Rapamycin effect on the phosphoproteome of anti-IgM-stimulated human BL-2 Burkitt lymphoma cells

Human BL-2 Burkitt lymphoma cells were pre-treated for 3 h with 1 µM rapamycin or DMSO solvent and then stimulated for 30 min with anti-IgM to activate the B cell receptor. Rapamycin, bound to FKBP12, inhibits mTORC1, a kinase complex downstream of PI3K–AKT. mTORC1 controls protein synthesis through S6 kinases and 4E-BPs.

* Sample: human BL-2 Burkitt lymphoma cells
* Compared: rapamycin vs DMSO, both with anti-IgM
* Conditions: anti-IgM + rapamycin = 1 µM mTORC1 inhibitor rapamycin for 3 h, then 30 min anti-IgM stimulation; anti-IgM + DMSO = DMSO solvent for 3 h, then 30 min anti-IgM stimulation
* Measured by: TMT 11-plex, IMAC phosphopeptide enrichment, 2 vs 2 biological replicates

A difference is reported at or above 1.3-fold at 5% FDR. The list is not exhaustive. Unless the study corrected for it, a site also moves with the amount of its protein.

Of 25330 phosphorylation sites compared, 39 were higher and 62 lower in “anti-IgM + rapamycin” than in “anti-IgM + DMSO”.

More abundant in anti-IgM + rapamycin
PJA2 S308 (E3 ubiquitin-protein ligase Praja-2) [O43164]: 4.7x, 2/2 agree, q=0.01; EIF4G1 S1097 (Eukaryotic translation initiation factor 4 gamma 1) [Q04637]: 4.4x, 2/2 agree, q=0.006; EIF4G1 S704 (Eukaryotic translation initiation factor 4 gamma 1) [Q04637]: 3.5x, 2/2 agree, q=0.002; EIF4E2 S75 (Eukaryotic translation initiation factor 4E type 2) [O60573]: 3x, 2/2 agree, q=0.003; EIF4G1 S1092 (Eukaryotic translation initiation factor 4 gamma 1) [Q04637]: 2.9x, 2/2 agree, q=0.02; EIF4G1 T1211 (Eukaryotic translation initiation factor 4 gamma 1) [Q04637]: 2.9x, 2/2 agree, q=0.001; PDS5B S1162 (Sister chromatid cohesion protein PDS5 homolog B) [Q9NTI5]: 2.5x, 2/2 agree, q=0.006; KATNB1 S360 (Katanin p80 WD40 repeat-containing subunit B1) [Q9BVA0]: 2.5x, 2/2 agree, q=0.04; GCLC S70 (Glutamate--cysteine ligase catalytic subunit) [P48506]: 2.5x, 2/2 agree, q=0.04; NCF1 S370 (Neutrophil cytosol factor 1) [P14598]: 2.5x, 2/2 agree, q=0.03; ZNF800 S457 (Zinc finger protein 800) [Q2TB10]: 2.4x, 2/2 agree, q=0.003; KNOP1 S234 (Lysine-rich nucleolar protein 1) [Q1ED39]: 2.3x, 2/2 agree, q=0.03; EIF4G1 S1077 (Eukaryotic translation initiation factor 4 gamma 1) [Q04637]: 2.2x, 2/2 agree, q=0.005; NUMA1 S2047 (Nuclear mitotic apparatus protein 1) [Q14980]: 2.1x, 2/2 agree, q=0.02; CHD9 S2075 (Chromodomain-helicase-DNA-binding protein 9) [Q3L8U1]: 2.1x, 2/2 agree, q=0.03; EIF4G1 S1124 (Eukaryotic translation initiation factor 4 gamma 1) [Q04637]: 2x, 2/2 agree, q=0.04; EIF4G3 S240 (Eukaryotic translation initiation factor 4 gamma 3) [O43432]: 2x, 2/2 agree, q=0.006; CHD4 S1531 (Chromodomain-helicase-DNA-binding protein 4) [Q14839]: 1.9x, 2/2 agree, q=0.02; CENPV S47 (Centromere protein V) [Q7Z7K6]: 1.9x, 2/2 agree, q=0.03; ZNF800 S647 (Zinc finger protein 800) [Q2TB10]: 1.9x, 2/2 agree, q=0.02; SMARCA5 T115 (SWI/SNF-related matrix-associated actin-dependent regulator of chromatin subfamily A member 5) [O60264]: 1.9x, 2/2 agree, q=0.04; USP34 Y1466 (Ubiquitin carboxyl-terminal hydrolase 34) [Q70CQ2]: 1.9x, 2/2 agree, q=0.05; LYN S11 (Tyrosine-protein kinase Lyn) [P07948]: 1.8x, 2/2 agree, q=0.04; PDCD4 T93 (Programmed cell death protein 4) [Q53EL6]: 1.8x, 2/2 agree, q=0.04; BAZ1B S705 and/or S708 (Tyrosine-protein kinase BAZ1B) [Q9UIG0]: 1.8x, 2/2 agree, q=0.04; EZH2 S412 (Histone-lysine N-methyltransferase EZH2) [Q15910]: 1.8x, 2/2 agree, q=0.02.
BCL7A S110 (B-cell CLL/lymphoma 7 protein family member A) [Q4VC05]: 1.7x, 2/2 agree, q=0.04; SLC35A5 S419 (UDP-sugar transporter protein SLC35A5) [Q9BS91]: 1.7x, 2/2 agree, q=0.04; BCLAF1 S472 (Bcl-2-associated transcription factor 1) [Q9NYF8]: 1.7x, 2/2 agree, q=0.02; CHAF1A S255 (Chromatin assembly factor 1 subunit A) [Q13111]: 1.7x, 2/2 agree, q=0.05; CASC3 S702 (Protein CASC3) [O15234]: 1.7x, 2/2 agree, q=0.05; DCAF1 S251 (DDB1- and CUL4-associated factor 1) [Q9Y4B6]: 1.7x, 2/2 agree, q=0.01; THOC2 T1285 (THO complex subunit 2) [Q8NI27]: 1.6x, 2/2 agree, q=0.04; BCLAF1 S714 (Bcl-2-associated transcription factor 1) [Q9NYF8]: 1.6x, 2/2 agree, q=0.05; ATRX S594 (Transcriptional regulator ATRX) [P46100]: 1.6x, 2/2 agree, q=0.05; DNAJC2 S47 (DnaJ homolog subfamily C member 2) [Q99543]: 1.6x, 2/2 agree, q=0.02; ZC3H4 S907 (Zinc finger CCCH domain-containing protein 4) [Q9UPT8]: 1.6x, 2/2 agree, q=0.04; ARHGEF2 S886 (Rho guanine nucleotide exchange factor 2) [Q92974]: 1.5x, 2/2 agree, q=0.04; BAZ1B S361 (Tyrosine-protein kinase BAZ1B) [Q9UIG0]: 1.4x, 2/2 agree, q=0.05.

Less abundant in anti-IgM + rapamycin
RPS6 S247 (Small ribosomal subunit protein eS6) [P62753]: 24x, 2/2 agree, q=0.0002; RPS6 S242 (Small ribosomal subunit protein eS6) [P62753]: 8.7x, 2/2 agree, q=0.0002; DENND4A S1591 (C-myc promoter-binding protein) [Q7Z401]: 6.5x, 2/2 agree, q=0.003; KLHL36 S17 (Kelch-like protein 36) [Q8N4N3]: 6.3x, 2/2 agree, q=0.0005; RPS6 T241 (Small ribosomal subunit protein eS6) [P62753]: 6.2x, 2/2 agree, q=0.0001; EIF3A S584 (Eukaryotic translation initiation factor 3 subunit A) [Q14152]: 6x, 2/2 agree, q=0.005; RPS6 S246 (Small ribosomal subunit protein eS6) [P62753]: 5.8x, 2/2 agree, q=0.0001; RPS6 S235 (Small ribosomal subunit protein eS6) [P62753]: 5.7x, 2/2 agree, q=0.0001; RPS6KB1 S427 (Ribosomal protein S6 kinase beta-1) [P23443]: 5.7x, 2/2 agree, q=0.0008; EIF4G1 S1147 (Eukaryotic translation initiation factor 4 gamma 1) [Q04637]: 5.3x, 2/2 agree, q=0.004; RPS6 S236 (Small ribosomal subunit protein eS6) [P62753]: 5.2x, 2/2 agree, q=0.0001.
KDM5A S225 (Lysine-specific demethylase 5A) [P29375]: 4.7x, 2/2 agree, q=0.009; RPS6 S244 (Small ribosomal subunit protein eS6) [P62753]: 4x, 2/2 agree, q=0.0002; MAF1 S75 (Repressor of RNA polymerase III transcription MAF1 homolog) [Q9H063]: 4x, 2/2 agree, q=0.0005; RPS6 S240 (Small ribosomal subunit protein eS6) [P62753]: 3.6x, 2/2 agree, q=0.0002; PDCD4 S80 (Programmed cell death protein 4) [Q53EL6]: 3.5x, 2/2 agree, q=0.01; DENND4A S1589 (C-myc promoter-binding protein) [Q7Z401]: 3.4x, 2/2 agree, q=0.008; RRP1B S736 (Ribosomal RNA processing protein 1 homolog B) [Q14684]: 3.3x, 2/2 agree, q=0.002; RRN3 S44 (RNA polymerase I-specific transcription initiation factor RRN3) [Q9NYV6]: 3.2x, 2/2 agree, q=0.004; KDM2B S768 (Lysine-specific demethylase 2B) [Q8NHM5]: 3.1x, 2/2 agree, q=0.02; DENND4A S1587 (C-myc promoter-binding protein) [Q7Z401]: 3x, 2/2 agree, q=0.005; DEPDC5 S503 (GATOR1 complex protein DEPDC5) [O75140]: 2.9x, 2/2 agree, q=0.01.
SF3B2 S344 (Splicing factor 3B subunit 2) [Q13435]: 2.7x, 2/2 agree, q=0.02; PDCD4 S78 (Programmed cell death protein 4) [Q53EL6]: 2.6x, 2/2 agree, q=0.02; DNAJC2 S49 (DnaJ homolog subfamily C member 2) [Q99543]: 2.5x, 2/2 agree, q=0.001; HERC1 S1406 (Probable E3 ubiquitin-protein ligase HERC1) [Q15751]: 2.5x, 2/2 agree, q=0.02; ACIN1 S240 (Apoptotic chromatin condensation inducer in the nucleus) [Q9UKV3]: 2.5x, 2/2 agree, q=0.001; PNISR T326 (Arginine/serine-rich protein PNISR) [Q8TF01]: 2.3x, 2/2 agree, q=0.006; ATG2B S886 (Autophagy-related protein 2 homolog B) [Q96BY7]: 2.3x, 2/2 agree, q=0.02; SFSWAP S909 (Splicing factor, suppressor of white-apricot homolog) [Q12872]: 2.3x, 2/2 agree, q=0.01; PNISR T297 (Arginine/serine-rich protein PNISR) [Q8TF01]: 2.3x, 2/2 agree, q=0.01; PNISR S311 (Arginine/serine-rich protein PNISR) [Q8TF01]: 2.3x, 2/2 agree, q=0.003; POLDIP3 S385 (Polymerase delta-interacting protein 3) [Q9BY77]: 2.2x, 2/2 agree, q=0.02.
ACLY S457 (ATP-citrate synthase) [P53396]: 2.1x, 2/2 agree, q=0.04; CAD S1859 (Multifunctional protein CAD) [P27708]: 2.1x, 2/2 agree, q=0.002; HBS1L S127 (HBS1-like protein) [Q9Y450]: 2.1x, 2/2 agree, q=0.008; PATL1 T194 (Protein PAT1 homolog 1) [Q86TB9]: 2x, 2/2 agree, q=0.01; PUS7 S36 (Pseudouridylate synthase 7 homolog) [Q96PZ0]: 2x, 2/2 agree, q=0.01; PPRC1 S771 (Peroxisome proliferator-activated receptor gamma coactivator-related protein 1) [Q5VV67]: 2x, 2/2 agree, q=0.02; RICTOR S1138 (Rapamycin-insensitive companion of mTOR) [Q6R327]: 2x, 2/2 agree, q=0.02; PNISR S313 (Arginine/serine-rich protein PNISR) [Q8TF01]: 1.9x, 2/2 agree, q=0.004; EIF4EBP2 S65 (Eukaryotic translation initiation factor 4E-binding protein 2) [Q13542]: 1.9x, 2/2 agree, q=0.005; ACIN1 T254 (Apoptotic chromatin condensation inducer in the nucleus) [Q9UKV3]: 1.9x, 2/2 agree, q=0.005; CUX1 S1065 (Homeobox protein cut-like 1) [P39880-3]: 1.9x, 2/2 agree, q=0.02.
PNISR S321 (Arginine/serine-rich protein PNISR) [Q8TF01]: 1.9x, 2/2 agree, q=0.004; ACIN1 S243 (Apoptotic chromatin condensation inducer in the nucleus) [Q9UKV3]: 1.9x, 2/2 agree, q=0.008; RPL29 S158 (Large ribosomal subunit protein eL29) [P47914]: 1.9x, 2/2 agree, q=0.009; STK11IP S392 (Serine/threonine-protein kinase 11-interacting protein) [Q8N1F8]: 1.8x, 2/2 agree, q=0.03; URI1 S378 (Unconventional prefoldin RPB5 interactor 1) [O94763]: 1.8x, 2/2 agree, q=0.04; SNAI1 S92 (Zinc finger protein SNAI1) [O95863]: 1.8x, 2/2 agree, q=0.02; EIF4EBP2 T70 (Eukaryotic translation initiation factor 4E-binding protein 2) [Q13542]: 1.8x, 2/2 agree, q=0.009; PNISR S290 (Arginine/serine-rich protein PNISR) [Q8TF01]: 1.8x, 2/2 agree, q=0.02; LARP1 S868 (La-related protein 1) [Q6PKG0]: 1.8x, 2/2 agree, q=0.02; LARP1 T622 (La-related protein 1) [Q6PKG0]: 1.7x, 2/2 agree, q=0.04; SRRM2 S1539 (Serine/arginine repetitive matrix protein 2) [Q9UQ35]: 1.7x, 2/2 agree, q=0.03.
PCBP1 S264 (Poly(rC)-binding protein 1) [Q15365]: 1.7x, 2/2 agree, q=0.03; EIF4G1 S1194 (Eukaryotic translation initiation factor 4 gamma 1) [Q04637]: 1.7x, 2/2 agree, q=0.02; STK11IP T394 (Serine/threonine-protein kinase 11-interacting protein) [Q8N1F8]: 1.7x, 2/2 agree, q=0.04; FKBP15 S1012 (FK506-binding protein 15) [Q5T1M5]: 1.6x, 2/2 agree, q=0.03; SRRM2 S1541 (Serine/arginine repetitive matrix protein 2) [Q9UQ35]: 1.6x, 2/2 agree, q=0.04; TUT7 S132 (Terminal uridylyltransferase 7) [Q5VYS8]: 1.6x, 2/2 agree, q=0.04; MTMR14 S530 (Phosphatidylinositol-3,5-bisphosphate 3-phosphatase MTMR14) [Q8NCE2]: 1.5x, 2/2 agree, q=0.03.

The biggest losses are on the C-terminal serines of ribosomal protein S6 (S235, S236, S240, S244 and neighbouring sites) and on S6 kinase 1 itself (S427). This is the textbook readout of mTORC1–S6K inhibition, and PDCD4 S78 and S80 also fall. Several eIF4G1 sites move in opposite directions, so translation initiation factors respond in a site-specific way and not as a block.